# Villin-4 (VLN4), Arabidopsis thaliana [O65570]

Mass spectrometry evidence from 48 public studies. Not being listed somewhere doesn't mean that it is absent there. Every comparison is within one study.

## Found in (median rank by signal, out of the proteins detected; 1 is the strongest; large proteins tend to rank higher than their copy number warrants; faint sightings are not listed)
leaf epidermis (Arabidopsis thaliana with Fusarium graminearum): no. 520 of 3600 (1 study)
root: no. 740 of 5700 (6 studies, 570 to 1300)
leaf epidermis: no. 640 of 3700 (1 study)
leaf trichomes: no. 440 of 940 (1 study)
whole plant: no. 1400 of 4600 (5 studies, 910 to 3100)
cultured cells: no. 1600 of 5100 (2 studies, 530 to 2600)
dry seed: no. 1300 of 2800 (1 study)
seedling: no. 1500 of 4000 (15 studies, middle half 1200 to 1700)
leaf: no. 1300 of 2900 (10 studies, middle half 1100 to 1500)
shoot: no. 1700 of 4400 (5 studies, 650 to 4000)
seed: no. 2300 of 7800 (1 study)
rosette: no. 1800 of 3800 (3 studies, 1200 to 2300)
seedling (Arabidopsis thaliana with Actinacidiphila bryophytorum): no. 1500 of 2400 (1 study)
seedling (Arabidopsis thaliana with Actinacidiphila cocklensis): no. 1600 of 2400 (1 study)
cell suspension culture: no. 2400 of 4800 (1 study)

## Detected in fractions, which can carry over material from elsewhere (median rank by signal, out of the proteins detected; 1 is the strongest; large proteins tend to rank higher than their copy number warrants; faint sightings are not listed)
leaf, ammonium sulfate fraction: no. 340 of 1300 (1 study)

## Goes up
72 h vs 48 h after imbibition — seeds of Arabidopsis thaliana Col-0 — 2.3× (n=3)
Cvi-0 vs Col-0, imbibed seeds, polysomal fraction — seeds of Arabidopsis thaliana accession Cvi-0 vs seeds of Arabidopsis thaliana accession Col-0 — 1.9× (n=3)
nitrogen starvation vs control with nitrogen — Arabidopsis thaliana Col-0 plants — 1.6× (n=4)

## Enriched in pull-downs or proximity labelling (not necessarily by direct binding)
BIN2-YFP-TurboID vs YFP-YFP-TurboID proximity labeling — transgenic Arabidopsis thaliana seedlings expressing TurboID fusions, grown 16 days on 14N or 15N medium — 4.2× (n=2)

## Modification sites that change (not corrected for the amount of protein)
S773 phosphorylation (O65570): phosphate vs phosphate-starved — Arabidopsis thaliana suspension cell cultures — 3.2× higher (n=4)
S773 phosphorylation (O65570): phosphate vs phosphite — Arabidopsis thaliana suspension cell cultures — 5.1× higher (n=3)
S775 phosphorylation (O65570): phosphate vs phosphate-starved — Arabidopsis thaliana suspension cell cultures — 3.4× higher (n=4)
S775 phosphorylation (O65570): phosphate vs phosphite — Arabidopsis thaliana suspension cell cultures — 5.9× higher (n=3)
S777 phosphorylation (O65570): phosphate vs phosphate-starved — Arabidopsis thaliana suspension cell cultures — 2.9× higher (n=4)
S777 phosphorylation (O65570): phosphate vs phosphite — Arabidopsis thaliana suspension cell cultures — 4.5× higher (n=3)
T807 phosphorylation (O65570): phosphate vs phosphate-starved — Arabidopsis thaliana suspension cell cultures — 3.8× higher (n=4)
T807 phosphorylation (O65570): phosphate vs phosphite — Arabidopsis thaliana suspension cell cultures — 5.3× higher (n=3)